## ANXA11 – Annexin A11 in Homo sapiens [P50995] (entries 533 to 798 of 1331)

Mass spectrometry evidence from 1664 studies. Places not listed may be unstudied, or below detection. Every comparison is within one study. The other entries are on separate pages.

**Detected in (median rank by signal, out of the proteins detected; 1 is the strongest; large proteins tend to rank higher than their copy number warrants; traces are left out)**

  Mono-Mac-6 cells  rank 920 of 6000 (1 study)
  HUVEC  rank 920 of 6000 (7 studies, 570 to 1100)
  SUM159PT cells  rank 890 of 5600 (6 studies, 570 to 930)
  T-ALL cells  rank 830 of 4800 (2 studies, 680 to 970)
  HBEC3-KT cells  rank 810 of 4600 (1 study)
  MCF10A cells  rank 810 of 4500 (10 studies, middle half 560 to 920)
  LPS141 cells  rank 980 of 6600 (1 study)
  skeletal muscle  rank 560 of 2100 (16 studies, middle half 460 to 710)
  RCC4 cells  rank 960 of 6300 (1 study)
  iPSC-derived retinal pigment epithelium  rank 1000 of 7600 (1 study)
  intracranial artery  rank 250 of 420 (1 study)
  thyroid  rank 530 of 1900 (2 studies, 520 to 550)
  MDA-MB-231 cells  rank 780 of 4200 (37 studies, middle half 650 to 970)
  gingival crevicular fluid  rank 360 of 880 (1 study)
  myoblasts  rank 630 of 2700 (2 studies, 600 to 660)
  amnion  rank 560 of 2100 (1 study)
  MM6 cells  rank 940 of 5900 (1 study)
  BLM cells  rank 1100 of 7700 (1 study)
  menstrual blood-derived mesenchymal stem cells  rank 440 of 1300 (1 study)
  duodenum  rank 450 of 1300 (2 studies, 370 to 530)
  LNCaP-abl cells  rank 530 of 1900 (1 study)
  liver spheroids  rank 750 of 3700 (2 studies, 730 to 770)
  breast lobules  rank 370 of 900 (1 study)
  breast  rank 540 of 1900 (5 studies, 360 to 610)
  GSC456 glioblastoma stem cells  rank 1000 of 7000 (1 study)
  HUVEC-CS cells  rank 960 of 5900 (1 study)
  endothelial colony forming cells  rank 1100 of 8300 (1 study)
  LS174T cells  rank 850 of 4700 (2 studies, 590 to 1100)
  B cells  rank 670 of 2900 (3 studies, 290 to 800)
  SQ20B cells  rank 710 of 3200 (1 study)
  VL-17A cells  rank 970 of 6100 (1 study)
  LN-18 cells  rank 590 of 2300 (1 study)
  HEK293T cells (Homo sapiens with Severe acute respiratory syndrome coronavirus 2)  rank 900 of 5200 (1 study)
  keratinocytes  rank 800 of 4100 (6 studies, 230 to 1200)
  786-O cells  rank 500 of 1600 (1 study)
  neuroepithelial stem cells  rank 720 of 3200 (1 study)
  SW1463 cells  rank 1200 of 8600 (1 study)
  urothelial tumor cells  rank 770 of 3700 (1 study)
  DAOY cells  rank 970 of 5900 (2 studies, 520 to 1400)
  2-cell embryo  rank 990 of 6100 (1 study)
  HEK293 cells  rank 930 of 5400 (53 studies, middle half 750 to 1200)
  HCCLM3 cells  rank 980 of 5800 (1 study)
  type 2 skeletal muscle fibers  rank 560 of 1900 (1 study)
  QBI-293 cells  rank 1100 of 7000 (1 study)
  KGN cells  rank 820 of 4100 (3 studies, 780 to 1600)
  N/TERT keratinocytes  rank 880 of 4700 (1 study)
  cardiac microtissue  rank 740 of 3300 (1 study)
  intestine  rank 620 of 2400 (2 studies, 390 to 860)
  testicular peritubular cells  rank 650 of 2600 (2 studies, 540 to 760)
  BeWo b30 cells  rank 820 of 4000 (1 study)
  cartilage  rank 320 of 620 (1 study)
  RT-112 cells  rank 650 of 2600 (2 studies, 460 to 850)
  HGEK-16 gingival keratinocytes (Homo sapiens with Aggregatibacter actinomycetemcomitans)  rank 740 of 3300 (1 study)
  embryo  rank 450 of 1200 (1 study)
  meninges  rank 680 of 2800 (2 studies, 570 to 790)
  mammary epithelial and breast cancer cell lines  rank 850 of 4300 (1 study)
  RERF-LC-KJ cells  rank 740 of 3300 (1 study)
  seminal plasma  rank 360 of 780 (1 study)
  HGEK-16 gingival keratinocytes (Homo sapiens with Aggregatibacter aphrophilus)  rank 750 of 3300 (1 study)
  metastatic tumor  rank 590 of 2100 (1 study)
  hTERT-BJ-5ta fibroblasts  rank 620 of 2300 (1 study)
  HFF cells infected with parasites (Toxoplasma gondii with Homo sapiens)  rank 820 of 4000 (1 study)
  SIG-M5 cells  rank 1000 of 5800 (1 study)
  SEM cells  rank 1200 of 8100 (1 study)
  metastatic pancreatic ductal adenocarcinoma tumor  rank 1100 of 7000 (1 study)
  MCF7 and T47D cells  rank 1100 of 7400 (1 study)
  WM-266-4 cells  rank 660 of 2500 (1 study)
  skin  rank 590 of 2000 (13 studies, middle half 460 to 660)
  semen  rank 480 of 1300 (2 studies, 450 to 510)
  KYSE-270 cells  rank 1200 of 8300 (1 study)
  blastocyst  rank 1000 of 5800 (1 study)
  head and neck squamous cell carcinoma tumor  rank 1300 of 9200 (1 study)
  blood outgrowth endothelial cells  rank 1200 of 8300 (1 study)
  neuroblastoma cells  rank 830 of 3800 (1 study)
  brainstem  rank 850 of 4000 (1 study)
  OVCAR-8 cells  rank 860 of 4100 (2 studies, 790 to 940)
  hESC-derived organoids  rank 1100 of 7200 (1 study)
  NALM-6 cells  rank 1200 of 8100 (1 study)
  inner annulus fibrosus  rank 420 of 970 (1 study)
  HEL92.1.7 cells  rank 1000 of 5800 (1 study)
  iPSC-derived endothelial cells  rank 1100 of 6700 (1 study)
  SK-MEL-2 cells  rank 1100 of 6600 (1 study)
  SeAx cells  rank 810 of 3500 (1 study)
  VCaP cells  rank 1100 of 6300 (2 studies, 980 to 1200)
  myotubes  rank 700 of 2500 (3 studies, 590 to 850)
  OCI cells  rank 740 of 2900 (1 study)
  HPNE cells  rank 970 of 4900 (1 study)
  T24 cells  rank 760 of 3000 (3 studies, 480 to 780)
  sural nerve  rank 420 of 920 (1 study)
  MDA-MB-231-LM2 cells  rank 1000 of 5600 (1 study)
  RKO cells  rank 1000 of 5200 (9 studies, middle half 860 to 1100)
  epidermis  rank 670 of 2300 (3 studies, 220 to 720)
  MelJuSo cells  rank 1000 of 5000 (2 studies, 730 to 1300)
  A549-ACE2 cells (Homo sapiens with Severe acute respiratory syndrome-related coronavirus)  rank 1100 of 5700 (1 study)
  EOL-1 cells  rank 1100 of 5900 (1 study)
  WM239A cells  rank 1200 of 7200 (1 study)
  cardiac organoids  rank 1000 of 5200 (2 studies, 970 to 1100)
  urothelial tumoroids  rank 870 of 3800 (1 study)
  HGEK-16 gingival keratinocytes (Homo sapiens with Aggregatibacter aphrophilus with Aggregatibacter actinomycetemcomitans)  rank 820 of 3300 (1 study)
  HLE-B3 cells  rank 960 of 4600 (1 study)
  cerebral cortex  rank 1000 of 5500 (5 studies, 930 to 1300)
  LN-229 cells  rank 760 of 2900 (1 study)
  type 1 skeletal muscle fibers  rank 620 of 1900 (1 study)
  intervertebral disc  rank 530 of 1400 (1 study)
  HMC3 cells  rank 1300 of 8100 (2 studies, 1200 to 1300)
  Huh7 cells (Homo sapiens with Severe acute respiratory syndrome coronavirus 2)  rank 1100 of 5900 (2 studies, 370 to 1800)
  iPSC-derived midbrain progenitor cells  rank 1200 of 6700 (1 study)
  KCNR cells  rank 1300 of 8700 (1 study)
  prefrontal cortex  rank 1000 of 5100 (2 studies, 910 to 1100)
  ERα-CALUX cells  rank 990 of 4700 (1 study)
  HEK293T cells  rank 1000 of 5300 (46 studies, middle half 700 to 1400)
  T-REx-293 cells  rank 1200 of 7100 (2 studies, 800 to 1600)
  NCI-H1568 cells  rank 1200 of 7200 (1 study)
  nucleus pulposus  rank 420 of 830 (1 study)
  LNCaP cells  rank 1000 of 5000 (8 studies, middle half 730 to 1200)
  olfactory bulb  rank 800 of 3000 (2 studies, 780 to 830)
  differentiated neurons  rank 830 of 3200 (1 study)
  chorionic villi  rank 490 of 1100 (2 studies, 460 to 530)
  iPSC-derived cardiomyocytes  rank 1000 of 4600 (8 studies, middle half 630 to 1400)
  cancer cell lines  rank 1200 of 6900 (2 studies, 860 to 1600)
  epidermal keratinocytes  rank 800 of 2900 (3 studies, 160 to 1700)
  iPSC-derived astrocytes  rank 1200 of 6800 (4 studies, 970 to 1700)
  osteosarcoma cells  rank 1200 of 7100 (1 study)
  293T cells (Homo sapiens with Severe acute respiratory syndrome coronavirus 2)  rank 1300 of 7600 (1 study)
  BT-20 cells  rank 1100 of 6000 (2 studies, 720 to 1600)
  ES-2 cells  rank 1000 of 4800 (1 study)
  NCI-H1975 cells  rank 1100 of 5500 (2 studies)
  umbilical vein endothelial cells  rank 950 of 4100 (6 studies, 780 to 1100)
  lentoid bodies  rank 1400 of 8700 (1 study)
  Huh-7 Lunet cells  rank 770 of 2700 (1 study)
  frontal cortex  rank 880 of 3500 (6 studies, 640 to 2200)
  retinal pigment epithelium  rank 1300 of 7100 (1 study)
  HGEK-16 gingival keratinocytes  rank 830 of 3100 (1 study)
  SK-N-SH cells (Homo sapiens with Severe acute respiratory syndrome coronavirus 2)  rank 1000 of 4600 (1 study)
  H1299 cells  rank 1300 of 7300 (3 studies, 850 to 1300)
  NCI-H23 cells  rank 1100 of 5400 (2 studies)
  drain fluid  rank 580 of 1500 (1 study)
  22Rv1 cells  rank 1100 of 5100 (9 studies, middle half 1000 to 1200)
  Purkinje cells  rank 880 of 3400 (1 study)
  feces  rank 370 of 610 (1 study)
  tumor interstitial fluid  rank 720 of 2200 (1 study)
  articular cartilage  rank 380 of 630 (3 studies, 310 to 830)
  surgical drain fluid  rank 630 of 1700 (1 study)
  SK-N-SH cells  rank 880 of 3300 (1 study)
  Huh7 cells (Homo sapiens with MERS coronavirus)  rank 1300 of 6900 (1 study)
  naive pluripotent stem cells  rank 1000 of 4300 (1 study)
  SupT1 cells  rank 740 of 2300 (1 study)
  substantia nigra  rank 1100 of 5000 (2 studies, 950 to 1200)
  MO3.13 cells  rank 690 of 2000 (3 studies, 620 to 1000)
  liver  rank 1100 of 4700 (21 studies, middle half 830 to 1200)
  LM2 cells  rank 1300 of 7400 (1 study)
  epidermis of skin equivalent  rank 940 of 3700 (1 study)
  saliva  rank 460 of 840 (4 studies, 250 to 550)
  amniotic fluid cells  rank 660 of 1800 (3 studies, 490 to 980)
  MEL202 R625G-DEG cells  rank 1400 of 7900 (1 study)
  endothelial cells  rank 830 of 2700 (2 studies, 640 to 1000)
  white matter  rank 810 of 2600 (5 studies, 360 to 1300)
  MCF-7 cells  rank 1000 of 4200 (34 studies, middle half 730 to 1400)
  hepatocyte spheroids  rank 910 of 3200 (3 studies, 860 to 1000)
  H1792 cells  rank 860 of 2900 (1 study)
  MCF7-TR cells  rank 580 of 1300 (1 study)
  Ewing sarcoma xenograft tumors (Homo sapiens with Mus musculus)  rank 1200 of 5600 (1 study)
  wound fluid  rank 450 of 750 (1 study)
  NP/inner annulus fibrosus  rank 520 of 990 (1 study)
  induced pluripotent stem cells  rank 1400 of 7200 (19 studies, middle half 1200 to 1800)
  H460 cells  rank 1100 of 4800 (2 studies, 960 to 1300)
  glioblastoma stem cells  rank 970 of 3400 (1 study)
  C-28/I2 cells  rank 1000 of 3800 (1 study)
  MEG-01 cells  rank 1400 of 7300 (2 studies, 1100 to 1800)
  HepaRG cells  rank 790 of 2200 (3 studies, 680 to 800)
  internal thoracic artery endothelial cells  rank 920 of 3000 (1 study)
  TT cells  rank 1500 of 8100 (1 study)
  1BR3-hTERT cells  rank 1400 of 7400 (1 study)
  SK-N-SH cells (Homo sapiens with Japanese encephalitis virus)  rank 950 of 3200 (1 study)
  breast cell lines  rank 820 of 2300 (1 study)
  abdominal aorta  rank 410 of 600 (1 study)
  SK-N-SH cells (Homo sapiens with West Nile virus)  rank 960 of 3200 (1 study)
  293T cells  rank 1200 of 5400 (2 studies)
  AMO-1 cells  rank 1100 of 3900 (2 studies, 810 to 1300)
  giant cell tumor of bone cells  rank 1400 of 7000 (1 study)
  Caki-1 cells  rank 710 of 1700 (2 studies, 670 to 750)
  HepG2 cells  rank 1300 of 5800 (21 studies, middle half 1000 to 1600)
  lymphoma cell lines  rank 1600 of 9100 (1 study)
  H1944 cells  rank 890 of 2700 (1 study)
  U251 cells  rank 1300 of 5400 (3 studies, 1300 to 2600)
  cultured breast cell line  rank 1400 of 6900 (1 study)
  dermal lymphatic endothelial cells  rank 1200 of 4600 (1 study)
  stem cell-derived islets  rank 1200 of 4700 (1 study)
  glioma stem cells  rank 1500 of 7000 (3 studies, 1300 to 1500)
  HepAD38 cells  rank 1200 of 4400 (1 study)
  Huh7 cells (Homo sapiens with SARS coronavirus)  rank 1400 of 6500 (1 study)
  LP-1 cells  rank 1600 of 8100 (1 study)
  UMRC-2 cells  rank 860 of 2400 (1 study)
  SK-N-BE(2) cells  rank 1400 of 6600 (2 studies, 950 to 1900)
  C3A cells  rank 1000 of 3400 (1 study)
  NCI-H660 cells  rank 1700 of 9500 (1 study)
  SNU-475 cells  rank 570 of 1000 (1 study)
  HSMM-C3 cells  rank 1100 of 4100 (1 study)
  HAP1 cells  rank 1500 of 7100 (11 studies, middle half 1100 to 1700)
  SCaBER cells  rank 1300 of 5400 (1 study)
  endometrial stromal cells  rank 630 of 1300 (1 study)
  OMM2.5 cells  rank 1000 of 3400 (1 study)
  T2 cells  rank 1200 of 4700 (1 study)
  C1R cells  rank 850 of 2200 (1 study)
  H1688 cells  rank 840 of 2200 (1 study)
  paraganglioma  rank 1100 of 3500 (1 study)
  adrenal gland  rank 1400 of 6300 (3 studies, 760 to 2200)
  OV81.2 cells  rank 1500 of 7200 (1 study)
  medulloblastoma  rank 1600 of 7700 (2 studies, 1300 to 1900)
  tonsil  rank 1100 of 3600 (2 studies, 670 to 1500)
  dental plaque (microbial community with Homo sapiens)  rank 910 of 2500 (1 study)
  T47D cells  rank 1200 of 4300 (8 studies, middle half 960 to 1300)
  HFE cells  rank 760 of 1700 (1 study)
  H1975 cells  rank 1000 of 3000 (1 study)
  RD cells (Homo sapiens with Enterovirus A71)  rank 960 of 2600 (1 study)
  mammary gland  rank 580 of 950 (1 study)
  gut microbiome (microbial community with Homo sapiens)  rank 530 of 790 (1 study)
  BPH1 cells  rank 750 of 1600 (1 study)
  NCH82 cells  rank 970 of 2600 (1 study)
  hippocampal graft (Homo sapiens with Mus musculus)  rank 1700 of 7600 (1 study)
  iPSC-derived skeletal muscle cells  rank 650 of 1200 (1 study)
  A673 cells  rank 1500 of 5900 (2 studies, 1100 to 1900)
  BT12 cells  rank 940 of 2400 (1 study)
  kidney organoids  rank 1200 of 3800 (2 studies, 880 to 1500)
  iPSC-derived cardiac cells  rank 1600 of 6800 (1 study)
  premotor cortex  rank 1200 of 3700 (1 study)
  granulosa cells  rank 1200 of 4000 (4 studies, 1100 to 1500)
  CHP-212 cells  rank 860 of 1900 (1 study)
  NCI-H1650 cells  rank 1100 of 3300 (1 study)
  SH-SY5Y cells  rank 1700 of 7500 (13 studies, middle half 1300 to 2000)
  NCI-H838 cells  rank 1100 of 3100 (1 study)
  triple-negative breast cancer cells  rank 940 of 2300 (1 study)
  HaCaT cells (Homo sapiens with Human alphaherpesvirus 1)  rank 1500 of 5800 (1 study)
  D283 Med cells  rank 1900 of 9600 (1 study)
  JJN-3 cells  rank 1800 of 8400 (1 study)
  iPSC-derived midbrain dopaminergic neurons  rank 1700 of 6800 (2 studies, 1400 to 1900)
  ChiPS4 cells  rank 1200 of 3900 (1 study)
  LM3 cells  rank 1500 of 5300 (1 study)
  K029A cells  rank 1700 of 6600 (1 study)
  skin tumor  rank 1600 of 6500 (1 study)
  Patu-T cells  rank 1100 of 2800 (1 study)
  hematopoietic stem cells  rank 1200 of 3500 (1 study)
  pheochromocytoma cells  rank 1200 of 3600 (1 study)
  SiHa cells  rank 790 of 1400 (1 study)
  HEL cells  rank 1500 of 5500 (1 study)
  HCC38 cells  rank 650 of 960 (1 study)
  MKL-1 cells (Homo sapiens with Merkel cell polyomavirus)  rank 1300 of 3900 (1 study)
  Huh7 cells (Homo sapiens with Poliovirus)  rank 890 of 1800 (1 study)
  stem cell-derived cerebral organoids  rank 1600 of 5600 (1 study)
  imBMEP-A cells  rank 1300 of 3500 (1 study)
  sperm  rank 1200 of 3300 (8 studies, middle half 810 to 1400)
  NT2-D1 cells  rank 1500 of 4800 (1 study)
  prostate tumor xenograft  rank 840 of 1500 (1 study)
  2102Ep cells  rank 1200 of 3200 (1 study)
  induced hepatocytes  rank 1700 of 5900 (1 study)
  medulloblastoma tumor  rank 2000 of 8300 (1 study)
  CHLA-266 cells  rank 1100 of 2700 (1 study)
  brain  rank 1500 of 4500 (4 studies, 1200 to 3100)
  BxPC-3 cells  rank 1300 of 3300 (3 studies, 340 to 1300)
  bone marrow plasma cells  rank 1400 of 3900 (1 study)
  embryonic stem cells  rank 1900 of 7200 (5 studies, 900 to 3100)
  iPSC-derived cardiomyocyte differentiation culture  rank 1500 of 4400 (1 study)
  endometrium  rank 1400 of 4000 (1 study)
  HSC-6 cells  rank 1300 of 3200 (1 study)
  testis  rank 1400 of 3900 (2 studies, 1200 to 1600)
  JSQ-3 cells  rank 1300 of 3300 (1 study)